Smpx Small muscular protein, Rattus norvegicus

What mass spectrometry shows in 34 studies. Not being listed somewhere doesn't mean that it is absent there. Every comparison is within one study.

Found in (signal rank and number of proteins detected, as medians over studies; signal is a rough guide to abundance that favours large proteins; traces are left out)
- right atrium; no. 370 of 5700 (1 study)
- left atrium; no. 380 of 5600 (1 study)
- heart; no. 360 of 3100 (12 studies, middle half 270 to 900)
- muscle; no. 260 of 1400 (1 study)
- left ventricle; no. 590 of 5400 (1 study)
- right ventricle; no. 460 of 3200 (2 studies, 390 to 530)
- heart ventricle; no. 510 of 2100 (1 study)
- cardiomyocytes; no. 690 of 4000 (3 studies, 300 to 1900)
- plantaris muscle; no. 390 of 1100 (1 study)
- skeletal muscle; no. 780 of 2600 (2 studies, 350 to 1200)
- heart left ventricle; no. 1100 of 3300 (4 studies, 340 to 1100)
- testis; no. 1200 of 3000 (4 studies, 880 to 2000)
- spermatids; no. 1600 of 4200 (1 study)
- spermatocytes; no. 1700 of 4300 (1 study)
- atrial cardiomyocytes; no. 2100 of 4400 (1 study)
- cerebellar white matter; no. 3300 of 4900 (1 study)
- primitive heart tube; no. 4600 of 7100 (1 study)

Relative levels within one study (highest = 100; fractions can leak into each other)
- heart 100, skeletal muscle 38, testis 8

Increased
- heart tissue of rats; 15 days vs day of myocardial infarction, untreated: 3.9× (n=3)
- membrane-enriched fraction of rat L6 myoblast cell line differentiated into myotubes; 3 days of differentiation vs undifferentiated myoblasts: 2.2× (n=3)
- membrane-enriched fraction of rat L6 myoblast cell line differentiated into myotubes; 7-day myotubes vs undifferentiated myoblasts: 7.1× (n=3)

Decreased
- neonatal rat ventricular myocytes in culture; Tbx18 transduction vs GFP transduction: 2.2× (n=5)

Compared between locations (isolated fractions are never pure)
- Rattus norvegicus; cardiac fibroblasts vs cardiomyocytes: 7.4× lower (n=3)
- femoral bone tissue of rats; defect callus with scaffold vs contralateral bone, diabetic rats, 21 days: 3.1× higher (n=4)
- heart tissue of rats; left atrium vs left ventricle: 1.5× higher (n=3)
- Rattus norvegicus; skeletal muscle vs liver, both fresh frozen: quantified only in muscle frozen (n=4)
- Rattus norvegicus; skeletal muscle vs heart: 2× lower (n=8, technical repeats)
- Rattus norvegicus; testis vs liver, both fresh frozen: quantified only in testis frozen (n=4)